# Mus musculus Gata2 Endothelial transcription factor GATA-2

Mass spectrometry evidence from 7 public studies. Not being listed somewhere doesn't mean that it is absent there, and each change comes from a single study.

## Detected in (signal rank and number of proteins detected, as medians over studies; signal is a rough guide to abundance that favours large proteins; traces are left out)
preMegE bone marrow progenitors  #1800 of 4200 (1 study)
Ba/F3 cells  #2500 of 5700 (1 study)
blood basophils  #2100 of 3700 (1 study)
preCFU-E bone marrow progenitors  #2500 of 4400 (1 study)
glomerulus  #4400 of 6300 (1 study)
mast cells  #4500 of 6600 (1 study)

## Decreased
FACS-sorted blood progenitor cells from mice; GATA-2 -77 enhancer mutant vs wild type: 5x (n=3)
Lin-negative leukemia stem cells sorted from spleens of leukemic mice; Slc6a6 (TauT) knockout vs wild type: 2.3x (n=5)
cultured primary mouse mast cells; IgE and IL-4 vs untreated: 1.7x (n=4)

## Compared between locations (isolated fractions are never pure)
Mus musculus; preCFU-E vs preMegE, both wild type: 1.9x lower (n=3)

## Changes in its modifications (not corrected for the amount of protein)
S182 phosphorylation (O09100): mouse Ba/F3 pro-B cells expressing JAK2; JAK2 V617F vs wild-type JAK2, both untreated: 2x lower (n=4)
S182 phosphorylation (O09100): mouse Ba/F3 pro-B cells expressing JAK2; ruxolitinib and EPO vs EPO alone, wild-type JAK2: 1.7x higher (n=4)
S182 phosphorylation (O09100): mouse Ba/F3 pro-B cells expressing JAK2 V617F; MEK inhibitor vs DMSO: 4.2x higher (n=4)
S192 phosphorylation (O09100): mouse Ba/F3 pro-B cells expressing JAK2; JAK2 V617F vs wild-type JAK2, both untreated: 2.7x lower (n=4)
S192 phosphorylation (O09100): mouse Ba/F3 pro-B cells expressing JAK2; EPO vs untreated, wild-type JAK2: 2x lower (n=4)
S196 phosphorylation (O09100): mouse Ba/F3 pro-B cells expressing JAK2 V617F; MEK inhibitor vs DMSO: 1.8x lower (n=4)
S73 phosphorylation (O09100): mouse Ba/F3 pro-B cells expressing JAK2; JAK2 V617F vs wild-type JAK2, both untreated: 3.4x lower (n=4)